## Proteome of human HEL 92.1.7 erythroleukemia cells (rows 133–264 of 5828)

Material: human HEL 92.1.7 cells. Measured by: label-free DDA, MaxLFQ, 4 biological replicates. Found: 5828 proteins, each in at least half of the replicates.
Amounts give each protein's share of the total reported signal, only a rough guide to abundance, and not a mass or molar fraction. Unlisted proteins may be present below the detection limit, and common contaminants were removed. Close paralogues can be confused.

133. Heterogeneous nuclear ribonucleoprotein Q (SYNCRIP) — 1400 ppm
134. Calnexin (CANX) — 1400 ppm
135. Elongation factor 1-gamma (EEF1G) — 1400 ppm
136. Large ribosomal subunit protein uL30 (RPL7) — 1400 ppm
137. Rho GDP-dissociation inhibitor 2 (ARHGDIB) — 1300 ppm
138. Ras-related protein Rap-1b (RAP1B/RAP1BL) — 1300 ppm
139. Large ribosomal subunit protein uL1 (RPL10A) — 1300 ppm
140. Heterogeneous nuclear ribonucleoprotein R (HNRNPR) — 1300 ppm
141. Dolichyl-diphosphooligosaccharide--protein glycosyltransferase subunit 1 (RPN1) — 1300 ppm
142. DNA replication licensing factor MCM6 (MCM6) — 1300 ppm
143. Heat shock 70 kDa protein 4 (HSPA4) — 1300 ppm
144. Large ribosomal subunit protein eL8 (RPL7A) — 1300 ppm
145. Calmodulin (CALM1) — 1300 ppm
146. Nuclear migration protein nudC (NUDC) — 1300 ppm
147. Large ribosomal subunit protein uL22 (RPL17) — 1300 ppm
148. Small ribosomal subunit protein uS7 (RPS5) — 1300 ppm
149. Large ribosomal subunit protein uL2 (RPL8) — 1300 ppm
150. MOB-like protein phocein (MOB4) — 1300 ppm
151. Acidic leucine-rich nuclear phosphoprotein 32 family member A (ANP32A) — 1300 ppm
152. Bifunctional glutamate/proline--tRNA ligase (EPRS1) — 1200 ppm
153. Spliceosome RNA helicase DDX39B (DDX39B) — 1200 ppm
154. DNA replication licensing factor MCM4 (MCM4) — 1200 ppm
155. DNA topoisomerase 1 (TOP1) — 1200 ppm
156. Small ribosomal subunit protein uS15 (RPS13) — 1200 ppm
157. High mobility group protein B1 (HMGB1/HMGB1P1) — 1200 ppm
158. Exportin-2 (CSE1L) — 1200 ppm
159. Eukaryotic translation initiation factor 4 gamma 1 (EIF4G1) — 1200 ppm
160. Small ribosomal subunit protein RACK1 (RACK1) — 1200 ppm
161. C-1-tetrahydrofolate synthase, cytoplasmic (MTHFD1) — 1200 ppm
162. Peptidyl-prolyl cis-trans isomerase FKBP4 (FKBP4) — 1200 ppm
163. Nucleolar RNA helicase 2 (DDX21) — 1200 ppm
164. ATP-citrate synthase (ACLY) — 1200 ppm
165. Large ribosomal subunit protein uL24 (RPL26) — 1200 ppm
166. Core histone macro-H2A.1 (MACROH2A1) — 1200 ppm
167. Chloride intracellular channel protein 1 (CLIC1) — 1200 ppm
168. Transaldolase (TALDO1) — 1200 ppm
169. Heat shock protein 105 kDa (HSPH1) — 1200 ppm
170. RNA-binding motif protein, X chromosome (RBMX) — 1200 ppm
171. Cytoplasmic dynein 1 heavy chain 1 (DYNC1H1) — 1200 ppm
172. Large ribosomal subunit protein eL15 (RPL15) — 1200 ppm
173. Stathmin (STMN1) — 1200 ppm
174. Uroporphyrinogen decarboxylase (UROD) — 1100 ppm
175. Fatty acid-binding protein 5 (FABP5) — 1100 ppm
176. Stalled ribosome sensor GCN1 (GCN1) — 1100 ppm
177. Large ribosomal subunit protein uL18 (RPL5) — 1100 ppm
178. Protein disulfide-isomerase A6 (PDIA6) — 1100 ppm
179. DNA replication licensing factor MCM7 (MCM7) — 1100 ppm
180. Serine hydroxymethyltransferase, mitochondrial (SHMT2) — 1100 ppm
181. Malate dehydrogenase, cytoplasmic (MDH1) — 1100 ppm
182. Small ribosomal subunit protein uS4 (RPS9) — 1100 ppm
183. Nuclear mitotic apparatus protein 1 (NUMA1) — 1100 ppm
184. Trifunctional enzyme subunit alpha, mitochondrial (HADHA) — 1100 ppm
185. Poly [ADP-ribose] polymerase 1 (PARP1) — 1100 ppm
186. Phosphoglycerate mutase 1 (PGAM1) — 1100 ppm
187. Serine/threonine-protein phosphatase 2A 65 kDa regulatory subunit A alpha isoform (PPP2R1A) — 1100 ppm
188. Large ribosomal subunit protein uL11 (RPL12) — 1100 ppm
189. Elongation factor Tu, mitochondrial (TUFM) — 1100 ppm
190. Protein diaphanous homolog 1 (DIAPH1) — 1100 ppm
191. High mobility group protein B2 (HMGB2) — 1100 ppm
192. Small ribosomal subunit protein eS7 (RPS7) — 1100 ppm
193. Nuclear autoantigenic sperm protein (NASP) — 1100 ppm
194. Small ribosomal subunit protein eS12 (RPS12) — 1000 ppm
195. Valine--tRNA ligase (VARS1) — 1000 ppm
196. Protein S100-A4 (S100A4) — 1000 ppm
197. Multifunctional protein CAD (CAD) — 1000 ppm
198. Small ribosomal subunit protein uS13 (RPS18) — 1000 ppm
199. U5 small nuclear ribonucleoprotein 200 kDa helicase (SNRNP200) — 1000 ppm
200. Ubiquitin-like modifier-activating enzyme 1 (UBA1) — 1000 ppm
201. Myosin light chain 4 (MYL4) — 1000 ppm
202. Heat shock 70 kDa protein 1A (HSPA1A) — 1000 ppm
203. Fermitin family homolog 3 (FERMT3) — 1000 ppm
204. Nucleoprotein TPR (TPR) — 990 ppm
205. GTP:AMP phosphotransferase AK3, mitochondrial (AK3) — 990 ppm
206. F-actin-capping protein subunit beta (CAPZB) — 990 ppm
207. Large ribosomal subunit protein uL5 (RPL11) — 990 ppm
208. Aspartate--tRNA ligase, cytoplasmic (DARS1) — 980 ppm
209. Staphylococcal nuclease domain-containing protein 1 (SND1) — 980 ppm
210. Large ribosomal subunit protein P2 (RPLP2) — 980 ppm
211. Large ribosomal subunit protein eL13 (RPL13) — 980 ppm
212. Large ribosomal subunit protein eL18 (RPL18) — 980 ppm
213. Bifunctional phosphoribosylaminoimidazole carboxylase/phosphoribosylaminoimidazole succinocarboxamide synthetase (PAICS) — 970 ppm
214. Serine/arginine-rich splicing factor 3 (SRSF3) — 970 ppm
215. SH3 domain-binding glutamic acid-rich-like protein 3 (SH3BGRL3) — 970 ppm
216. Exportin-1 (XPO1) — 950 ppm
217. Cullin-associated NEDD8-dissociated protein 1 (CAND1) — 950 ppm
218. 10 kDa heat shock protein, mitochondrial (HSPE1) — 940 ppm
219. WD repeat-containing protein 1 (WDR1) — 930 ppm
220. DNA replication licensing factor MCM5 (MCM5) — 930 ppm
221. Deoxyuridine 5'-triphosphate nucleotidohydrolase, mitochondrial (DUT) — 930 ppm
222. Myosin-10 (MYH10) — 920 ppm
223. Prohibitin-2 (PHB2) — 910 ppm
224. Insulin-like growth factor 2 mRNA-binding protein 1 (IGF2BP1) — 900 ppm
225. Splicing factor 3B subunit 1 (SF3B1) — 900 ppm
226. Small ribosomal subunit protein uS2 (RPSA) — 890 ppm
227. Proliferation marker protein Ki-67 (MKI67) — 880 ppm
228. Large ribosomal subunit protein uL23 (RPL23A) — 880 ppm
229. Neutral alpha-glucosidase AB (GANAB) — 880 ppm
230. MICOS complex subunit MIC60 (IMMT) — 880 ppm
231. Methanethiol oxidase (SELENBP1) — 870 ppm
232. Eukaryotic translation initiation factor 4B (EIF4B) — 860 ppm
233. Small ribosomal subunit protein eS25 (RPS25) — 860 ppm
234. Small ribosomal subunit protein eS10 (RPS10-NUDT3) — 850 ppm
235. RuvB-like 1 (RUVBL1) — 850 ppm
236. GMP synthase [glutamine-hydrolyzing] (GMPS) — 850 ppm
237. Electron transfer flavoprotein subunit alpha, mitochondrial (ETFA) — 840 ppm
238. Non-POU domain-containing octamer-binding protein (NONO) — 840 ppm
239. DNA replication licensing factor MCM2 (MCM2) — 840 ppm
240. Serine/arginine-rich splicing factor 1 (SRSF1) — 840 ppm
241. Obg-like ATPase 1 (OLA1) — 840 ppm
242. Tyrosine-protein phosphatase non-receptor type 6 (PTPN6) — 840 ppm
243. Coronin-1C (CORO1C) — 830 ppm
244. 14-3-3 protein gamma (YWHAG) — 830 ppm
245. Nucleolar and coiled-body phosphoprotein 1 (NOLC1) — 820 ppm
246. Small ribosomal subunit protein eS6 (RPS6) — 820 ppm
247. Large ribosomal subunit protein uL16 (RPL10) — 820 ppm
248. Alpha-actinin-1 (ACTN1) — 810 ppm
249. Eukaryotic translation initiation factor 5B (EIF5B) — 810 ppm
250. Small ribosomal subunit protein uS17 (RPS11) — 800 ppm
251. Non-selective voltage-gated ion channel VDAC1 (VDAC1) — 790 ppm
252. Aspartate aminotransferase, mitochondrial (GOT2) — 790 ppm
253. Leucine-rich repeat-containing protein 59 (LRRC59) — 790 ppm
254. 26S proteasome non-ATPase regulatory subunit 2 (PSMD2) — 780 ppm
255. Peptidyl-prolyl cis-trans isomerase B (PPIB) — 780 ppm
256. Vinculin (VCL) — 780 ppm
257. Interleukin enhancer-binding factor 2 (ILF2) — 780 ppm
258. Vasodilator-stimulated phosphoprotein (VASP) — 770 ppm
259. rRNA 2'-O-methyltransferase fibrillarin (FBL) — 770 ppm
260. Pre-mRNA-processing-splicing factor 8 (PRPF8) — 770 ppm
261. Lamina-associated polypeptide 2, isoform alpha (TMPO) — 770 ppm
262. Probable ATP-dependent RNA helicase DDX17 (DDX17) — 770 ppm
263. Protein SET (SET) — 760 ppm
264. Isoleucine--tRNA ligase, cytoplasmic (IARS1) — 760 ppm